Title: rpsH (Small ribosomal subunit protein uS8), Escherichia coli [P0A7W7]

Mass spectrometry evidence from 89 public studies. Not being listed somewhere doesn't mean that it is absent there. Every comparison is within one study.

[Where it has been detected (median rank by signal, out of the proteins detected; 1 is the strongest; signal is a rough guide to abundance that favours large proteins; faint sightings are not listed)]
• cultured cells (Escherichia coli with Escherichia virus T7) [rank 30 of 2700 (1 study)]
• cultured cells (Escherichia coli with Escherichia phage hildybeyeler) [rank 74 of 2400 (1 study)]
• adhered cells [rank 74 of 1000 (1 study)]
• cultured cells [rank 96 of 1600 (70 studies, middle half 60 to 150)]
• cultured cells (Escherichia coli with Piromyces finnis) [rank 99 of 1600 (1 study)]
• biofilm [rank 120 of 2100 (2 studies, 75 to 160)]
• cultured cells (Escherichia coli with Eggerthella lenta) [rank 120 of 1300 (1 study)]
• SNU-C5 cells (Homo sapiens with Escherichia coli) [rank 3200 of 9100 (1 study)]

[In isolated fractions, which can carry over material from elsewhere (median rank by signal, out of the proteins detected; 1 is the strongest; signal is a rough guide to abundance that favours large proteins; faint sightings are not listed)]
• cultured cells, 30S ribosomal particles [rank 15 of 1000 (1 study)]
• cultured cells, 20S particles [rank 24 of 1100 (1 study)]
• cultured cells, membrane vesicles, gradient fraction 2 [rank 36 of 760 (1 study)]
• cultured cells, 40S particles [rank 42 of 1000 (1 study)]
• cultured cells, soluble high molecular weight fraction [rank 61 of 1800 (1 study)]
• cultured cells, soluble fraction [rank 66 of 2100 (1 study)]
• cultured cells, 50S ribosomal particles [rank 47 of 860 (1 study)]
• cultured cells, Tris-soluble fraction [rank 47 of 830 (1 study)]
• cultured cells, insoluble fraction [rank 71 of 1500 (4 studies, 35 to 110)]
• cultured cells, ribosomes [rank 44 of 460 (2 studies, 40 to 48)]
• cultured cells, OOPS interphase [rank 82 of 1100 (1 study)]
• colony biofilm, outer membrane and extracellular matrix [rank 69 of 610 (1 study)]
• cultured cells, 50S ribosomal subunits [rank 72 of 560 (1 study)]
• cultured cells, membrane vesicles, gradient fraction 11 [rank 130 of 1900 (1 study)]
• cultured cells, membrane vesicles, gradient fraction 10 [rank 110 of 1100 (1 study)]
• cultured cells, membrane vesicles [rank 140 of 1500 (1 study)]
• cultured cells, membrane vesicles, gradient fraction 3 [rank 150 of 1600 (1 study)]
• cultured cells, membranes [rank 160 of 1600 (2 studies, 110 to 220)]
• cultured cells, membrane vesicles, gradient fraction 8 [rank 180 of 2000 (1 study)]
• cultured cells, extracellular vesicles [rank 110 of 660 (2 studies, 73 to 150)]
• cultured cells, membrane vesicles, gradient fraction 7 [rank 200 of 2000 (1 study)]
• cultured cells, membrane vesicles, gradient fraction 6 [rank 220 of 2000 (1 study)]
• cultured cells, membrane vesicles, gradient fraction 5 [rank 240 of 2000 (1 study)]
• cultured cells, membrane vesicles, gradient fraction 4 [rank 240 of 2000 (1 study)]
• cultured cells, protein aggregates [rank 300 of 2400 (1 study)]
• cultured cells, inclusion bodies [rank 240 of 1100 (1 study)]
• cultured cells, Tris/SDS-soluble fraction [rank 190 of 650 (1 study)]

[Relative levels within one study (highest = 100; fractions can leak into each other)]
• fractions of cultured cells: membrane vesicles, gradient fraction 2 100, membrane vesicles, gradient fraction 11 49, membrane vesicles, gradient fraction 3 49, membrane vesicles 42, down to membrane vesicles, gradient fraction 6 33
• fractions of cultured cells: Tris-soluble fraction 100, Tris/SDS-soluble fraction 23, Tris/Triton X-100-soluble fraction 17

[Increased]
• Escherichia coli K-12 cells growing in LB; 90 min outgrowth vs stationary phase (0 min): 8.3-fold (n=2)
• Escherichia coli ATCC 25922 cells grown in LB to early stationary phase; corramycin (0.125x MIC) vs DMSO: 1.7-fold (n=4)
• human SNU-C5 colorectal cancer cells; EPEC-0 infection (2 h) vs uninfected: 6.4-fold (n=2)
• human SNU-C5 colorectal cancer cells; EPEC-1 infection (2 h) vs uninfected: 30-fold (n=2)
• human SNU-C5 colorectal cancer cells; EPEC-2 infection (2 h) vs uninfected: 25-fold (n=2)
• human SNU-C5 colorectal cancer cells; EPEC-1 TirAA infection (2 h) vs uninfected: 36-fold (n=2)

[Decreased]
• Escherichia coli W3110 Δrha cells carrying a rhamnose-inducible expression vector, grown in LB; periplasmic hGH production (DsbA signal peptide) vs empty vector: 1.7-fold (n=3)
• Escherichia coli W3110 Δrha cells carrying a rhamnose-inducible expression vector, grown in LB; periplasmic hGH production (OmpA signal peptide) vs empty vector: 1.7-fold (n=3)
• 20S particles from sucrose gradients of Escherichia coli K-12 cells vs 30S ribosomal particles from sucrose gradients of Escherichia coli K-12 cells; 20S particles vs 30S particles, both in rneΔMTS strain: 6.7-fold (n=3)

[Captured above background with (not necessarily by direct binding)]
• soluble lysate of Escherichia coli on Ni-NTA columns; Resc4 pull-down vs column without bait: 5.1-fold (n=2)
• pull-downs from Escherichia coli MG1655 lysate with immobilized DXPS-ABP 1 adducts; DXPS-ABP 1 adduct pull-down vs biotin control: 2.1-fold (n=3, technical repeats)

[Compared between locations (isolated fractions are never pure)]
• Escherichia coli K-12 MG1655 cells grown in LB to early stationary phase; Tris/Triton X-100-soluble fraction vs Tris-soluble fraction: 4.1-fold lower (n=3)
• Escherichia coli K-12 MG1655 cells grown in LB to early stationary phase; Tris/SDS-soluble fraction vs Tris-soluble fraction: 3.5-fold lower (n=3)
• Escherichia coli cultured cells; outer membrane vesicles vs parent whole bacteria: 3.3-fold higher (n=3)